# Cdc37 – Hsp90 co-chaperone Cdc37 in Cricetulus griseus

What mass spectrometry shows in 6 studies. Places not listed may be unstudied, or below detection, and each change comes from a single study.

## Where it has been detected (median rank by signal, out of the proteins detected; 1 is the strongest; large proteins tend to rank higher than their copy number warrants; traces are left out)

• CHO cells; rank 150 of 1100 (1 study)
• CHO-K1 cells; rank 400 of 3700 (4 studies, 260 to 720)
• CHO-K1GS cells; rank 740 of 4700 (1 study)

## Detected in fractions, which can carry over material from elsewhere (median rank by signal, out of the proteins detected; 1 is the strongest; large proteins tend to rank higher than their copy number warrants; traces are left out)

• CHO cells, culture medium; rank 320 of 1400 (1 study)